## ATP6AP2 – Renin receptor in Homo sapiens (entries 1 to 240 of 722)

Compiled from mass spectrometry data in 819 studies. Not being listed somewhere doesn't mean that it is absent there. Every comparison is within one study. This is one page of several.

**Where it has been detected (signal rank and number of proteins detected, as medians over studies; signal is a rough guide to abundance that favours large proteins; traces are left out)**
- semen  #340 of 1800 (1 study)
- sweat  #240 of 920 (2 studies, 240 to 250)
- PEO1 cells  #730 of 6300 (1 study)
- stem cell-derived islets  #690 of 4700 (1 study)
- seminal plasma  #300 of 780 (1 study)
- aqueous humor  #430 of 1100 (3 studies, 260 to 580)
- pancreatic β-like cell spheroids  #660 of 2400 (1 study)
- cerebrospinal fluid  #410 of 890 (20 studies, middle half 370 to 470)
- vitreous humor  #360 of 640 (3 studies, 190 to 380)
- inner annulus fibrosus  #440 of 970 (1 study)
- OECM-1 cells  #1300 of 6700 (1 study)
- OV231 cells  #1300 of 7200 (1 study)
- hepatic stellate cells  #1300 of 6400 (1 study)
- saliva (microbial community with Homo sapiens)  #620 of 1400 (1 study)
- urine  #710 of 1700 (8 studies, middle half 590 to 840)
- skin organoid epidermis  #1500 of 7100 (1 study)
- brain organoids (Homo sapiens with Oropouche virus)  #1300 of 5200 (1 study)
- blood  #1000 of 3400 (1 study)
- stratum corneum  #1100 of 3500 (1 study)
- nucleus pulposus  #530 of 830 (1 study)
- microglia  #1600 of 7200 (1 study)
- temporal lobe  #1100 of 3800 (1 study)
- iPSC-derived dopaminergic neurons  #1800 of 8800 (1 study)
- carotid atherosclerotic plaque  #1300 of 4400 (1 study)
- cerebellar cortex  #750 of 1500 (1 study)
- HEK293 Flp-In cells  #1800 of 8400 (1 study)
- blood outgrowth endothelial cells  #1800 of 8300 (1 study)
- brain endothelial cells  #1900 of 8500 (1 study)
- aortic endothelial cells  #1900 of 8600 (1 study)
- lung endothelial cells  #1900 of 8500 (1 study)
- kidney endothelial cells  #1900 of 8500 (1 study)
- prostate cancer cells  #1800 of 7100 (3 studies, 570 to 3000)
- pheochromocytoma cells  #1300 of 3600 (1 study)
- frontal cortex  #1400 of 4100 (3 studies, 1100 to 2200)
- glioma stem cells  #1800 of 7000 (3 studies, 1200 to 2600)
- ChiPS4 cells  #1300 of 3900 (1 study)
- cortical organoids  #1500 of 4900 (3 studies, 1300 to 1700)
- tear fluid  #1200 of 2700 (6 studies, 440 to 2000)
- granulosa cells  #1400 of 4000 (2 studies, 1200 to 1700)
- PC-3 cells  #1800 of 6400 (9 studies, middle half 1500 to 2100)
- liver endothelial cells  #2100 of 8400 (1 study)
- glioblastoma stem cells  #1200 of 2900 (2 studies, 1000 to 1400)
- HPNE cells  #1600 of 4900 (1 study)
- jejunal enteroids  #1900 of 6700 (1 study)
- cardiac endothelial cells  #2100 of 8400 (1 study)
- pancreatic cancer cell lines  #1400 of 3500 (1 study)
- sperm  #1500 of 4000 (5 studies, 890 to 2700)
- telencephalic organoids  #1800 of 5900 (1 study)
- T-REx-293 cells  #2100 of 7100 (2 studies, 2000 to 2200)
- induced neurons  #2100 of 7600 (3 studies, 2000 to 2800)
- macrophages  #1500 of 3900 (1 study)
- myospheres  #1200 of 2500 (1 study)
- neutrophils  #1400 of 3200 (3 studies, 1300 to 1400)
- Huh1 cells  #1900 of 5900 (2 studies, 1700 to 2200)
- THP-1 macrophages  #1900 of 5500 (6 studies, 1000 to 2600)
- blood neutrophils  #1600 of 4000 (8 studies, middle half 1500 to 2400)
- induced pluripotent stem cells  #2200 of 7700 (14 studies, middle half 2000 to 2800)
- BT-549 cells  #2200 of 7200 (2 studies, 2100 to 2200)
- cholangiocytes  #2200 of 7500 (1 study)
- pancreatic islets  #1900 of 5200 (2 studies, 1600 to 2100)
- retinal pigment epithelium  #2200 of 7100 (1 study)
- OMM2.3 cells  #1500 of 3300 (1 study)
- craniopharyngioma  #1500 of 3600 (1 study)
- temporal cortex  #1800 of 4800 (2 studies, 800 to 2800)
- HEK293A cells  #1700 of 4400 (1 study)
- gingival crevicular fluid (Homo sapiens with microbial community)  #1300 of 2500 (1 study)
- breast tumor  #1800 of 4600 (3 studies, 1300 to 3300)
- KYSE-270 cells  #2400 of 8300 (1 study)
- astrocytes (Homo sapiens with Human immunodeficiency virus 1 with Severe acute respiratory syndrome coronavirus 2)  #2000 of 5600 (1 study)
- cerebellum  #1600 of 3700 (5 studies, 1100 to 2100)
- astrocytes  #2000 of 5600 (1 study)
- N/TERT-1 keratinocytes  #2200 of 6900 (1 study)
- organotypic epidermis  #2200 of 6700 (1 study)
- HGEK-16 gingival keratinocytes (Homo sapiens with Aggregatibacter actinomycetemcomitans)  #1600 of 3300 (1 study)
- platelets  #1700 of 3800 (2 studies, 1200 to 2100)
- TT cells  #2500 of 8100 (1 study)
- iPSC-derived cardioids  #1900 of 4600 (1 study)
- astrocytes (Homo sapiens with Severe acute respiratory syndrome coronavirus 2)  #2100 of 5600 (1 study)
- LS1034 cells  #2400 of 7900 (1 study)
- SaOS-2 cells  #2300 of 7000 (1 study)
- HAP1 cells  #2300 of 7100 (10 studies, middle half 1900 to 3000)
- HGEK-16 gingival keratinocytes (Homo sapiens with Aggregatibacter aphrophilus)  #1600 of 3300 (1 study)
- glioblastoma primary cells  #1600 of 3200 (1 study)
- MDA-MB-435 cells  #1300 of 2000 (1 study)
- OVCAR-3 cells  #2600 of 8700 (2 studies, 1700 to 3500)
- neurons  #2100 of 5800 (1 study)
- diffuse intrinsic pontine glioma cells  #1600 of 3300 (1 study)
- monocyte-derived macrophages  #2100 of 5700 (7 studies, 1200 to 3000)
- HT-1080 cells  #2600 of 8200 (3 studies, 1400 to 3500)
- NT2-D1 cells  #2000 of 4800 (1 study)
- white matter  #2400 of 6900 (1 study)
- iPSC-derived macrophages  #2100 of 5300 (3 studies, 2000 to 2900)
- urothelial tumor cells  #1800 of 3700 (1 study)
- LNCaP cells  #2300 of 6100 (6 studies, 1200 to 4000)
- UM-UC-3 cells  #2100 of 5200 (1 study)
- WM239A cells  #2500 of 7200 (1 study)
- MV4-11 cells  #2400 of 6700 (5 studies, 1700 to 3900)
- dentate gyrus  #2000 of 4900 (1 study)
- Panc-1 cells  #2400 of 6600 (5 studies, 1800 to 3800)
- MelJuSo cells  #2400 of 6700 (1 study)
- iPS cells  #2500 of 7100 (2 studies, 2200 to 2700)
- GAMG cells  #2400 of 7000 (2 studies, 2100 to 2800)
- SK-N-BE(2) cells  #2400 of 6800 (2 studies, 1300 to 3500)
- liver sinusoidal endothelial cells  #2400 of 6800 (1 study)
- A431 cells  #2600 of 7900 (3 studies, 2500 to 2800)
- neural stem cells  #2700 of 8400 (2 studies, 2600 to 2800)
- MCF-7 cells  #2400 of 6400 (17 studies, middle half 1800 to 3000)
- oocytes  #1300 of 1900 (1 study)
- 1411H cells  #1400 of 2100 (1 study)
- substantia nigra  #2100 of 5000 (2 studies, 1500 to 2800)
- SNU-C5 cells (Homo sapiens with Escherichia coli)  #2900 of 9100 (1 study)
- DLD-1 cells  #2900 of 8900 (3 studies, 2600 to 4500)
- HMy2.C1R cells  #2700 of 7700 (1 study)
- IMR-90 cells  #2600 of 7500 (1 study)
- Mono-Mac-6 cells  #2300 of 6000 (1 study)
- U2OS cells  #2400 of 6400 (15 studies, middle half 2100 to 2600)
- H4 cells  #2200 of 5100 (1 study)
- Calu-3 cells  #2600 of 7400 (2 studies, 2400 to 2900)
- OV81.2 cells  #2600 of 7200 (1 study)
- monocytes  #1700 of 3000 (1 study)
- MCF10A cells  #2500 of 6800 (4 studies, 2300 to 3100)
- HCT-15 cells  #2400 of 5900 (2 studies, 1700 to 3100)
- MM6 cells  #2400 of 5900 (1 study)
- U251 cells  #2500 of 6600 (2 studies, 2400 to 2700)
- HL-60 cells  #2300 of 5700 (3 studies, 2100 to 3500)
- cultured adipocytes  #2400 of 6000 (1 study)
- parietal cortex  #1900 of 3700 (1 study)
- double-positive cells  #2400 of 5800 (1 study)
- EBC-1 cells  #2600 of 7100 (1 study)
- HMC3 cells  #2800 of 8100 (2 studies, 1800 to 3800)
- iPSC-derived midbrain dopaminergic neurons  #2600 of 6800 (2 studies, 2200 to 3000)
- SNU-C5 cells  #2800 of 8000 (1 study)
- Flp-In 293 cells  #2800 of 7700 (1 study)
- sputum  #1500 of 2200 (2 studies, 1200 to 1800)
- HFFF2 cells (Homo sapiens with Human betaherpesvirus 5)  #2600 of 6800 (1 study)
- SW1463 cells  #3000 of 8600 (1 study)
- HGEK-16 gingival keratinocytes (Homo sapiens with Aggregatibacter aphrophilus with Aggregatibacter actinomycetemcomitans)  #1800 of 3300 (1 study)
- T47D cells  #2200 of 4700 (6 studies, 1100 to 3100)
- NCI-H929 cells  #3000 of 8500 (1 study)
- cerebral organoids  #2700 of 6800 (5 studies, 2400 to 3400)
- HEK293 cells  #2700 of 7100 (32 studies, middle half 2000 to 3700)
- pluripotent stem cells  #2400 of 5600 (1 study)
- HEK293T cells  #2600 of 6300 (28 studies, middle half 1900 to 3300)
- adipocytes  #1800 of 3000 (1 study)
- BxPC-3 cells  #1900 of 3400 (2 studies, 1700 to 2000)
- iPSC-derived cardiomyocyte differentiation culture  #2200 of 4400 (1 study)
- Flp-In T-REx 293 cells  #3000 of 8300 (1 study)
- LX-2 cells  #2800 of 7300 (2 studies, 2200 to 3400)
- Calu-3 cells (Homo sapiens with Severe acute respiratory syndrome coronavirus 2)  #2800 of 7400 (4 studies, 2200 to 3500)
- dermal microvascular endothelial cells  #2700 of 6700 (2 studies, 1600 to 3700)
- iPSC-derived neural cells  #3000 of 8300 (1 study)
- sonicate fluid  #1700 of 2700 (1 study)
- bone marrow mesenchymal stromal cells  #2300 of 4800 (2 studies, 1700 to 2900)
- cardiac fibroblasts  #1600 of 2400 (1 study)
- gingival fibroblasts (Homo sapiens with Human alphaherpesvirus 1)  #2400 of 5200 (1 study)
- urothelial tumoroids  #2100 of 3800 (1 study)
- bile duct  #2300 of 4600 (1 study)
- gastric cancer cell lines  #2900 of 7500 (1 study)
- SW480 cells  #2900 of 7400 (6 studies, 2300 to 4000)
- SF188 cells  #1800 of 2800 (1 study)
- naive pluripotent stem cells  #2200 of 4300 (1 study)
- dermal fibroblasts  #2600 of 5800 (5 studies, 1300 to 3400)
- SK-MEL-147 cells  #3000 of 8000 (1 study)
- proximal tubular epithelial cells  #2700 of 6400 (1 study)
- HGEK-16 gingival keratinocytes  #1900 of 3100 (1 study)
- DKFZ-BT66 cells  #2600 of 5700 (1 study)
- KM12C cells  #2800 of 6800 (1 study)
- U937 cells  #2600 of 5800 (5 studies, 2100 to 4400)
- iPSC-derived endothelial cells  #2900 of 6700 (1 study)
- HUVEC  #3000 of 7500 (4 studies, 2100 to 3700)
- PNT1A cells  #2500 of 5300 (1 study)
- Merkel cell carcinoma xenograft tumor (Homo sapiens with Mus musculus)  #3600 of 11000 (1 study)
- THP-1 cells (Homo sapiens with Mycobacterium marinum)  #1900 of 3100 (1 study)
- prostate tumor orthograft (Homo sapiens with Mus musculus)  #1800 of 2700 (1 study)
- BT-20 cells  #2700 of 6000 (2 studies, 2200 to 3300)
- HUVEC-CS cells  #2700 of 5900 (1 study)
- hippocampal graft (Homo sapiens with Mus musculus)  #3100 of 7600 (1 study)
- D283 Med cells  #3400 of 9600 (1 study)
- induced hepatocytes  #2700 of 5900 (1 study)
- fibroblasts  #2900 of 6800 (3 studies, 2100 to 4200)
- transplanted colon organoids  #2900 of 6700 (1 study)
- JHOC-5 cells  #2900 of 6900 (2 studies, 2700 to 3200)
- Mast97 cells  #3300 of 8700 (1 study)
- Huh7 cells (Homo sapiens with Severe acute respiratory syndrome coronavirus 2)  #3100 of 7600 (1 study)
- A673 cells  #2700 of 5900 (2 studies, 2700 to 2800)
- umbilical vein endothelial cells  #2700 of 5900 (3 studies, 2100 to 3700)
- SU-DIPGXIII cells  #1800 of 2600 (1 study)
- cultured cancer cells  #3200 of 8300 (1 study)
- iPSC-derived cardiac cells  #2900 of 6800 (1 study)
- HK-2 cells  #2400 of 4600 (2 studies, 2100 to 2800)
- SUM159PT cells  #2700 of 5600 (4 studies, 2300 to 3100)
- enteroids  #2800 of 6300 (1 study)
- HT-29 cells  #3300 of 8300 (4 studies, 3000 to 3600)
- THP-1 cells  #2700 of 5500 (12 studies, middle half 1900 to 3300)
- medulloblastoma  #3200 of 8200 (1 study)
- GP2d cells  #2800 of 6200 (1 study)
- KM12SM cells  #2900 of 6700 (1 study)
- PLB-985 cells  #2800 of 5900 (1 study)
- BE(2)-C cells  #3100 of 7400 (1 study)
- glioblastoma cells  #2900 of 6400 (5 studies, 2100 to 4200)
- MOLM-13 cells  #3100 of 7600 (2 studies, 2600 to 3700)
- medulloblastoma tumor  #3300 of 8300 (1 study)
- iPSC-derived neurons  #3000 of 6900 (5 studies, 2600 to 4100)
- SK-MEL-2 cells  #2900 of 6600 (1 study)
- SK-N-BE(2)-C cells  #2500 of 4700 (1 study)
- LNCaP AI cells  #3000 of 6700 (1 study)
- MCF7 and T47D cells  #3100 of 7400 (1 study)
- SCC61 cells  #2100 of 3300 (1 study)
- T2 cells  #2500 of 4700 (1 study)
- brain  #2600 of 5100 (3 studies, 1100 to 2700)
- paraganglioma  #2100 of 3500 (1 study)
- patient-derived tumoroids  #3000 of 6600 (1 study)
- T24 cells  #3200 of 7700 (2 studies, 2600 to 3900)
- OE33 cells  #2700 of 5500 (1 study)
- hTERT RPE-1 cells  #3100 of 7100 (3 studies, 2600 to 4700)
- cultured breast cell line  #3100 of 6900 (1 study)
- 293T cells  #3200 of 7600 (1 study)
- OMM2.5 cells  #2100 of 3400 (1 study)
- A549 cells (Homo sapiens with Influenza A virus)  #3400 of 8600 (3 studies, 2300 to 4300)
- cancer-associated fibroblasts  #3000 of 6700 (2 studies, 2700 to 3300)
- MAST109 cells  #3400 of 8700 (1 study)
- embryonic stem cells  #3300 of 8100 (4 studies, 2000 to 5200)
- CaOV3 cells  #2600 of 5000 (1 study)
- HEK293T cells (Homo sapiens with Severe acute respiratory syndrome coronavirus 2)  #2700 of 5200 (1 study)
- MDA-MB-231-LM2 cells  #2800 of 5600 (1 study)
- HMEC-1 cells  #2100 of 3300 (1 study)
- Jurkat cells  #3200 of 7500 (9 studies, middle half 2700 to 3700)
- colon goblet cells  #3100 of 6800 (1 study)
- limbal epithelial stem cells  #2400 of 4100 (1 study)
- premotor cortex  #2300 of 3700 (1 study)
- kidney organoids  #2200 of 3400 (1 study)
- osteosarcoma cells  #3200 of 7100 (1 study)
- BT-474 cells  #3300 of 7700 (2 studies)
- RERF-LC-KJ cells  #2200 of 3300 (1 study)
- iPSC-derived microglia  #3000 of 6500 (3 studies, 1100 to 3700)
- 293T cells (Homo sapiens with Severe acute respiratory syndrome coronavirus 2)  #3300 of 7600 (1 study)
- pancreatic duct-like organoids  #2700 of 5000 (2 studies, 1900 to 3400)
- mesenchymal stem cells  #2600 of 4800 (2 studies, 2100 to 3200)
- brain microvascular endothelial cells  #2700 of 5100 (4 studies, 2100 to 2800)
- trophectoderm-like cells  #3500 of 8600 (1 study)